## ADPRHL2 – Uncharacterized protein in Gallus gallus [F1P191]

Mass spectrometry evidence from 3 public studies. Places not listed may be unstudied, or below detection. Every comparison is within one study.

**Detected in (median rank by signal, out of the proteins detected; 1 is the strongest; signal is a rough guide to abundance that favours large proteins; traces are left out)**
- midbrain: rank 910 of 5800 (1 study)
- chondrogenic micromass culture: rank 2400 of 5900 (1 study)
- brain: rank 3900 of 6300 (1 study)